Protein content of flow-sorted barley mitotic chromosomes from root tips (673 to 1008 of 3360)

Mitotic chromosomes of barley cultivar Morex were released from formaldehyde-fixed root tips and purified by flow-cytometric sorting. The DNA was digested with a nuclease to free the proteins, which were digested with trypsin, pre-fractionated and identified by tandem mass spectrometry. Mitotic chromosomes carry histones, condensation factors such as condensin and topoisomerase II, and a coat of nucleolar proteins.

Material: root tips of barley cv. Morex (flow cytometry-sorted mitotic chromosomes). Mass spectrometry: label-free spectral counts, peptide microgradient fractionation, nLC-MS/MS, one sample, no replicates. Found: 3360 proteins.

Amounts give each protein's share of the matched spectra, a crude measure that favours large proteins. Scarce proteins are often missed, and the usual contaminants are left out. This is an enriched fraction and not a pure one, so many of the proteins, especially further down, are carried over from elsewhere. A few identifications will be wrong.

rank	gene or accession	protein name	share (%)
673	A0A287RIC1	Eukaryotic translation initiation factor 3 subunit C	0.039
674	A0A287E4A5	DNA helicase	0.039
675	A0A287E491	DNA helicase	0.039
676	LOC123449309	methionine--tRNA ligase	0.039
677	A0A287E4B2	DNA helicase	0.039
678	A0A287E4A9	DNA helicase	0.039
679	A0A287N3M4	Uncharacterized protein	0.038
680	A0A287RY15	Epimerase domain-containing protein	0.038
681	A0A287RXR1	Epimerase domain-containing protein	0.038
682	LOC123442709	Predicted protein	0.038
683	A0A287G2N1	Ribosomal_L7Ae domain-containing protein	0.038
684	A0A287RY05	Epimerase domain-containing protein	0.038
685	A0A287RY87	Epimerase domain-containing protein	0.038
686	A0A287N3G0	Uncharacterized protein	0.038
687	A0A287N3N2	Uncharacterized protein	0.038
688	A0A287XWF8	Uncharacterized protein	0.038
689	A0A287N3I2	Uncharacterized protein	0.038
690	LOC123401217	Citrate synthase	0.038
691	A0A287K5Y0	Uncharacterized protein	0.038
692	A0A287K606	Uncharacterized protein	0.038
693	A0A287IAX1	Uncharacterized protein	0.038
694	A0A287K619	Uncharacterized protein	0.038
695	A0A287IB06	Uncharacterized protein	0.038
696	F2E6K2	Predicted protein	0.038
697	A0A287RY77	Epimerase domain-containing protein	0.038
698	A0A287N3H4	Uncharacterized protein	0.038
699	LOC123412296	H(+)-exporting diphosphatase	0.038
700	A0A287QRQ2	HATPase_c domain-containing protein	0.038
701	M0YW98	UVR domain-containing protein	0.038
702	A0A287G2L7	Ribosomal_L7Ae domain-containing protein	0.038
703	A0A287IDF0	UVR domain-containing protein	0.038
704	A0A287IDA5	UVR domain-containing protein	0.038
705	A0A287E8A7	Ribosomal_L7Ae domain-containing protein	0.038
706	A0A287XWS8	Uncharacterized protein	0.038
707	A0A287QRV0	HATPase_c domain-containing protein	0.038
708	A0A287N3N4	Uncharacterized protein	0.038
709	LOC123448408	Predicted protein	0.038
710	A0A287XWT8	Uncharacterized protein	0.038
711	LOC123424734	Ribosomal protein L19	0.037
712	A0A287T069	PCI domain-containing protein	0.037
713	LOC123448684	Ribosomal protein L19	0.037
714	A0A287US75	Uncharacterized protein	0.037
715	A0A287P6H5	Uncharacterized protein	0.037
716	LOC123448744	Predicted protein	0.037
717	A0A287US73	Uncharacterized protein	0.037
718	A0A287P0S6	Ricin B-type lectin domain-containing protein	0.037
719	A0A287USN0	Uncharacterized protein	0.037
720	A0A287US88	Uncharacterized protein	0.037
721	A0A287T018	PCI domain-containing protein	0.037
722	A0A287SZZ9	PCI domain-containing protein	0.037
723	A0A287MB57	Obg-like ATPase 1	0.036
724	A0A287F0A4	Malic enzyme	0.036
725	A0A287TLK4	Uncharacterized protein	0.036
726	M0V752	Obg-like ATPase 1	0.036
727	F2E598	Predicted protein	0.036
728	A0A287TLJ5	Uncharacterized protein	0.036
729	M0YIZ9	Pyruvate carboxyltransferase domain-containing protein	0.036
730	A0A287KUP9	Coatomer subunit beta	0.036
731	M0Z5T8	Uncharacterized protein	0.036
732	LOC123404752	Patatin	0.036
733	A0A287ENC4	Patatin	0.036
734	A0A287TLV4	Uncharacterized protein	0.036
735	A0A287TLJ0	Uncharacterized protein	0.036
736	LOC123427242	Malic enzyme	0.036
737	A0A287G9H9	Uncharacterized protein	0.036
738	A0A287DZS1	Uncharacterized protein	0.036
739	A0A287KUQ7	Coatomer subunit beta	0.036
740	A0A287KUQ4	Coatomer subunit beta	0.036
741	LOC123451266	GTP-binding nuclear protein	0.036
742	A0A287U8Z2	Uncharacterized protein	0.035
743	A0A287HC63	Nop domain-containing protein	0.035
744	A0A287HC21	Nop domain-containing protein	0.035
745	A0A287LG33	Glycine cleavage system P protein	0.035
746	A0A287U938	Uncharacterized protein	0.035
747	LOC123401417	Predicted protein	0.035
748	LOC123401074	Acetyl-coenzyme A synthetase	0.035
749	A0A287I6S8	Eukaryotic translation initiation factor 5A	0.035
750	A0A287IDE3	UVR domain-containing protein	0.035
751	F2D0U3	Predicted protein	0.035
752	A0A287I370	Uncharacterized protein	0.035
753	A0A287Q8Z0	Meth_synt_1 domain-containing protein	0.035
754	A0A287V5P7	Acetyl-coenzyme A synthetase	0.035
755	LOC123428688	ER membrane protein complex subunit 1	0.035
756	A0A287I2W7	Uncharacterized protein	0.035
757	LOC123426333	Eukaryotic translation initiation factor 5A	0.035
758	A0A287Q905	Meth_synt_1 domain-containing protein	0.035
759	A0A287V5H8	Acetyl-coenzyme A synthetase	0.035
760	A0A287IDB9	UVR domain-containing protein	0.035
761	A0A287HGA5	Uncharacterized protein	0.035
762	A0A287HGA0	Uncharacterized protein	0.035
763	A0A287RXA5	Uncharacterized protein	0.034
764	A0A287PKZ5	PCI domain-containing protein	0.034
765	A0A287IB01	Uncharacterized protein	0.034
766	A0A287IB00	Uncharacterized protein	0.034
767	A0A287IB66	Uncharacterized protein	0.034
768	A0A287IB27	Uncharacterized protein	0.034
769	A0A287IAZ3	Uncharacterized protein	0.034
770	A0A287XIU8	Uncharacterized protein	0.034
771	A0A287HQI0	TOG domain-containing protein	0.034
772	A0A287FSX1	NAD(P)-bd_dom domain-containing protein	0.034
773	A0A287M1N6	Alpha-1 4 glucan phosphorylase	0.034
774	A0A287M1Q7	Alpha-1 4 glucan phosphorylase	0.034
775	LOC123451957	aspartate--tRNA ligase	0.034
776	A0A287HQS6	TOG domain-containing protein	0.034
777	LOC123449448	Predicted protein	0.034
778	LOC123443308	leucine--tRNA ligase	0.034
779	A0A287PL63	PCI domain-containing protein	0.034
780	A0A287PKY9	PCI domain-containing protein	0.034
781	A0A287PL58	PCI domain-containing protein	0.034
782	LOC123399072	Predicted protein	0.034
783	A0A287RPU7	HATPase_c domain-containing protein	0.034
784	A0A287M3L9	NAD(P)-bd_dom domain-containing protein	0.034
785	A0A287ULD4	Uncharacterized protein	0.034
786	A0A287MCU7	Uncharacterized protein	0.034
787	LOC123445235	Predicted protein	0.034
788	A0A287M3N2	NAD(P)-bd_dom domain-containing protein	0.034
789	M0XZZ4	Glutamate decarboxylase	0.034
790	A0A287NVR9	14_3_3 domain-containing protein	0.034
791	A0A287VIJ0	Peroxidase	0.034
792	A0A287UW89	Uncharacterized protein	0.034
793	A0A287UVV6	Uncharacterized protein	0.034
794	F2CZ65	Predicted protein	0.034
795	A0A287EUU8	Uncharacterized protein	0.034
796	A0A287M3L4	NAD(P)-bd_dom domain-containing protein	0.034
797	A0A287M3N3	NAD(P)-bd_dom domain-containing protein	0.034
798	A0A287SVP4	Uncharacterized protein	0.034
799	A0A287UVR8	Uncharacterized protein	0.034
800	LOC123443649	shikimate dehydrogenase (NADP(+))	0.033
801	A0A287W2Y8	Annexin	0.033
802	A0A287KXN4	Uncharacterized protein	0.033
803	A0A287X7T1	Uncharacterized protein	0.033
804	LOC123395402	Predicted protein	0.033
805	A0A287QT42	Uncharacterized protein	0.033
806	A0A287PM26	FAD_binding_3 domain-containing protein	0.033
807	A0A287PLR5	FAD_binding_3 domain-containing protein	0.033
808	LOC123409817	Annexin	0.033
809	A0A287PLS0	FAD_binding_3 domain-containing protein	0.033
810	A0A287KXN6	Uncharacterized protein	0.033
811	A0A287F0S7	Uncharacterized protein	0.033
812	A0A287KHE9	Uncharacterized protein	0.033
813	GST6	Glutathione transferase	0.033
814	M0UFX2	Uncharacterized protein	0.033
815	LOC123446972	Predicted protein	0.033
816	A0A287F0R0	Uncharacterized protein	0.033
817	A0A287F0S2	Uncharacterized protein	0.033
818	A0A287H8R8	Uncharacterized protein	0.033
819	A0A287F0Q4	Uncharacterized protein	0.033
820	A0A287MWM4	Uncharacterized protein	0.033
821	A0A287Q347	Uncharacterized protein	0.032
822	A0A287Q3V0	Uncharacterized protein	0.032
823	A0A287FZ46	Guanosine nucleotide diphosphate dissociation inhibitor	0.032
824	LOC123442859	Guanosine nucleotide diphosphate dissociation inhibitor	0.032
825	F2EC14	Predicted protein	0.032
826	M0XNU3	Uncharacterized protein	0.032
827	A0A287V6Y4	Uncharacterized protein	0.032
828	A0A287Q338	Uncharacterized protein	0.032
829	A0A287Q345	Uncharacterized protein	0.032
830	A0A287Q3C0	Uncharacterized protein	0.032
831	A0A287Q3V5	Uncharacterized protein	0.032
832	A0A287Q3B0	Uncharacterized protein	0.032
833	A0A287KCT0	Uncharacterized protein	0.032
834	M0Z2U6	Uncharacterized protein	0.032
835	A0A287JND5	Pyruvate kinase	0.032
836	A0A287JN82	Pyruvate kinase	0.032
837	A0A287H8Z0	NAD(P)-bd_dom domain-containing protein	0.032
838	A0A287T677	Acetyltransferase component of pyruvate dehydrogenase complex	0.031
839	M0VJ84	Acetyltransferase component of pyruvate dehydrogenase complex	0.031
840	A0A287T697	Acetyltransferase component of pyruvate dehydrogenase complex	0.031
841	A0A287UDA4	Uncharacterized protein	0.031
842	A0A287N976	Uncharacterized protein	0.031
843	A0A287M358	60S ribosomal protein L36	0.031
844	A0A287N8U8	Uncharacterized protein	0.031
845	A0A287QAX4	60S ribosomal protein L36	0.031
846	A0A287UDB6	Uncharacterized protein	0.031
847	A0A287M359	60S ribosomal protein L36	0.031
848	A0A287M355	60S ribosomal protein L36	0.031
849	F2DCK8	60S ribosomal protein L36	0.031
850	A0A287SQG3	Mitochondrial Rho GTPase	0.031
851	A0A287T6I5	Acetyltransferase component of pyruvate dehydrogenase complex	0.031
852	A0A287EFT3	Oxidored_FMN domain-containing protein	0.031
853	A0A287QBA8	60S ribosomal protein L36	0.031
854	M0XYI8	Uncharacterized protein	0.031
855	A0A287N8Y3	Uncharacterized protein	0.031
856	A0A287KMI5	Uncharacterized protein	0.031
857	A0A287SQC5	Mitochondrial Rho GTPase	0.031
858	LOC123452928	Mitochondrial Rho GTPase	0.031
859	F2D355	40S ribosomal protein S16	0.031
860	A0A287M376	60S ribosomal protein L36	0.031
861	A0A287T6G0	Acetyltransferase component of pyruvate dehydrogenase complex	0.031
862	A0A287EFW7	Oxidored_FMN domain-containing protein	0.031
863	A0A287M362	60S ribosomal protein L36	0.031
864	M0Y690	Oxidored_FMN domain-containing protein	0.031
865	A0A287WHM1	Uncharacterized protein	0.031
866	A0A287T680	Acetyltransferase component of pyruvate dehydrogenase complex	0.031
867	M0UX47	Uncharacterized protein	0.031
868	A0A287KMK0	Uncharacterized protein	0.031
869	LOC123444315	Proteasome subunit alpha type	0.03
870	A0A287HPZ3	Proteasome endopeptidase complex	0.03
871	DIM	Delta24(25)-sterol reductase	0.03
872	A0A287FX31	Coatomer subunit delta	0.03
873	LOC123442185	Coatomer subunit delta	0.03
874	LOC123406994	Delta24(25)-sterol reductase	0.03
875	A0A287HPP4	Proteasome endopeptidase complex	0.03
876	A0A287HPZ9	Proteasome endopeptidase complex	0.03
877	A0A287UMN5	Acetolactate synthase	0.03
878	A0A287HHB1	PUA domain-containing protein	0.03
879	F2EDB5	Predicted protein	0.03
880	A0A287HH39	PUA domain-containing protein	0.03
881	A0A287HH01	PUA domain-containing protein	0.03
882	A0A287HHB3	PUA domain-containing protein	0.03
883	A0A287IV68	Predicted protein	0.03
884	LOC123428033	Predicted protein	0.03
885	F2EJZ0	Predicted protein	0.03
886	A0A287RUE0	Uncharacterized protein	0.03
887	A0A287XZT7	Delta24(25)-sterol reductase	0.03
888	A0A287P721	Uncharacterized protein	0.029
889	A0A287WJG0	Uncharacterized protein	0.029
890	A0A287M1P5	Alpha-1 4 glucan phosphorylase	0.029
891	A0A287M1P6	Alpha-1 4 glucan phosphorylase	0.029
892	A0A287WJC8	Uncharacterized protein	0.029
893	A0A287WJ88	Uncharacterized protein	0.029
894	A0A287PY20	Purple acid phosphatase	0.029
895	A0A287PY09	Purple acid phosphatase	0.029
896	F2DIT7	Predicted protein	0.029
897	A0A287WJA5	Uncharacterized protein	0.029
898	A0A287M1Q8	Alpha-1 4 glucan phosphorylase	0.029
899	LOC123449889	Purple acid phosphatase	0.029
900	A0A287M1R7	Alpha-1 4 glucan phosphorylase	0.029
901	M0YC48	TIP120 domain-containing protein	0.028
902	A0A287SIW7	40S ribosomal protein S12	0.028
903	LOC123449208	Transmembrane 9 superfamily member	0.028
904	F2EG94	40S ribosomal protein S7	0.028
905	A0A287GAT9	Uncharacterized protein	0.028
906	A0A287WS67	Uncharacterized protein	0.028
907	A0A287LL35	Glyco_transf_20 domain-containing protein	0.028
908	A0A287LL39	Glyco_transf_20 domain-containing protein	0.028
909	LOC123406977	Dolichyl-diphosphooligosaccharide--protein glycosyltransferase 48 kDa subunit	0.028
910	A0A287SJ39	40S ribosomal protein S12	0.028
911	A0A287X7Y0	Uncharacterized protein	0.028
912	A0A287HSM9	SEC7 domain-containing protein	0.028
913	A0A287WRZ7	Uncharacterized protein	0.028
914	A0A287HSB4	SEC7 domain-containing protein	0.028
915	A0A287SJ97	40S ribosomal protein S12	0.028
916	A0A287WS02	Uncharacterized protein	0.028
917	A0A287SJ40	40S ribosomal protein S12	0.028
918	A0A287T526	Uncharacterized protein	0.028
919	A0A287LL26	Glyco_transf_20 domain-containing protein	0.028
920	A0A287T4T0	Uncharacterized protein	0.028
921	A0A287WRZ3	Uncharacterized protein	0.028
922	A0A287GAU2	Uncharacterized protein	0.028
923	A0A287GAT4	Uncharacterized protein	0.028
924	A0A287SJ34	40S ribosomal protein S12	0.028
925	A0A287SJ42	40S ribosomal protein S12	0.028
926	A0A287SIX1	40S ribosomal protein S12	0.028
927	A0A287GBB2	Tr-type G domain-containing protein	0.027
928	F2D293	Predicted protein	0.027
929	A0A287VBM1	Acyl-coenzyme A oxidase	0.027
930	A0A287UAX6	Ribosomal_L14e domain-containing protein	0.027
931	A0A287X251	Uncharacterized protein	0.027
932	A0A287X237	Uncharacterized protein	0.027
933	A0A287X1U3	Uncharacterized protein	0.027
934	A0A287X246	Uncharacterized protein	0.027
935	A0A287X203	Uncharacterized protein	0.027
936	A0A287UPG1	Annexin	0.027
937	A0A287UAY9	Ribosomal_L14e domain-containing protein	0.027
938	F2D3Q4	Predicted protein	0.027
939	LOC123448610	Beta-adaptin-like protein	0.026
940	LOC123450602	Epimerase domain-containing protein	0.026
941	A0A287GML3	Epimerase domain-containing protein	0.026
942	A0A287HB67	Uncharacterized protein	0.026
943	A0A287NA61	Semialdhyde_dh domain-containing protein	0.026
944	A0A287XA16	AAA domain-containing protein	0.026
945	A0A287S181	Uncharacterized protein	0.026
946	A0A287S1A7	Uncharacterized protein	0.026
947	A0A287S126	Uncharacterized protein	0.026
948	A0A287SY08	Uncharacterized protein	0.026
949	A0A287NA30	Semialdhyde_dh domain-containing protein	0.026
950	M0UP66	Uncharacterized protein	0.026
951	M0UY91	Semialdhyde_dh domain-containing protein	0.026
952	LOC123400115	Predicted protein	0.026
953	A0A287S1D0	Uncharacterized protein	0.026
954	A0A287NAA1	Semialdhyde_dh domain-containing protein	0.026
955	A0A287NAB2	Semialdhyde_dh domain-containing protein	0.026
956	A0A287NA57	Semialdhyde_dh domain-containing protein	0.026
957	A0A287NAN8	Semialdhyde_dh domain-containing protein	0.026
958	A0A287UY56	AAA domain-containing protein	0.026
959	M0WSS8	Uncharacterized protein	0.026
960	A0A287QTP4	Uncharacterized protein	0.026
961	A0A287NX22	Beta-adaptin-like protein	0.026
962	A0A287HB55	Uncharacterized protein	0.026
963	LOC123446643	NAD(P)H dehydrogenase (quinone)	0.026
964	M0WNB1	AAA domain-containing protein	0.026
965	LOC123395040	Predicted protein	0.026
966	F2DLD4	NAD(P)H dehydrogenase (quinone)	0.026
967	A0A287HBD6	Uncharacterized protein	0.026
968	A0A287H5I6	AAA domain-containing protein	0.026
969	A0A287HB98	Uncharacterized protein	0.026
970	M0WSS9	Uncharacterized protein	0.026
971	LOC123450729	Aspartic proteinase	0.026
972	A0A287GMW7	Uncharacterized protein	0.026
973	A0A287HB65	Uncharacterized protein	0.026
974	A0A287NAN3	Semialdhyde_dh domain-containing protein	0.026
975	M0Z2X3	Phosphoglycerate kinase	0.026
976	A0A287HUA7	Uncharacterized protein	0.026
977	M0XJL4	Uncharacterized protein	0.026
978	A0A287SRZ2	Dihydrolipoamide acetyltransferase component of pyruvate dehydrogenase complex	0.025
979	A0A287SRY1	Dihydrolipoamide acetyltransferase component of pyruvate dehydrogenase complex	0.025
980	A0A287SRR6	Dihydrolipoamide acetyltransferase component of pyruvate dehydrogenase complex	0.025
981	LOC123411468	Predicted protein	0.025
982	A0A287L4J2	Uncharacterized protein	0.025
983	A0A287L4J4	Uncharacterized protein	0.025
984	A0A287VBS9	Acyl-coenzyme A oxidase	0.025
985	A0A287W6D0	Uncharacterized protein	0.025
986	A0A287W660	Uncharacterized protein	0.025
987	A0A287VBR9	Acyl-coenzyme A oxidase	0.025
988	A0A287NPY4	Uncharacterized protein	0.025
989	A0A287GFP5	Aldedh domain-containing protein	0.025
990	A0A287GFM8	Aldedh domain-containing protein	0.025
991	A0A287SRZ5	Dihydrolipoamide acetyltransferase component of pyruvate dehydrogenase complex	0.025
992	A0A287WIC0	Peptidylprolyl isomerase	0.025
993	A0A287SRS0	Dihydrolipoamide acetyltransferase component of pyruvate dehydrogenase complex	0.025
994	A0A287MB99	AA_TRNA_LIGASE_II domain-containing protein	0.025
995	LOC123447705	CBS domain-containing protein	0.025
996	A0A287WIC5	Peptidylprolyl isomerase	0.025
997	A0A287SRV7	Dihydrolipoamide acetyltransferase component of pyruvate dehydrogenase complex	0.025
998	A0A287RUX2	PfkB domain-containing protein	0.025
999	A0A287N7H2	Uncharacterized protein	0.025
1000	M0YN01	Peptidylprolyl isomerase	0.025
1001	M0YMZ9	Peptidylprolyl isomerase	0.025
1002	M0YN00	Peptidylprolyl isomerase	0.025
1003	A0A287SRR4	Dihydrolipoamide acetyltransferase component of pyruvate dehydrogenase complex	0.025
1004	A0A287W654	Uncharacterized protein	0.025
1005	A0A287MB96	AA_TRNA_LIGASE_II domain-containing protein	0.025
1006	A0A287MB90	AA_TRNA_LIGASE_II domain-containing protein	0.025
1007	A0A287MB92	AA_TRNA_LIGASE_II domain-containing protein	0.025
1008	A0A287MB87	AA_TRNA_LIGASE_II domain-containing protein	0.025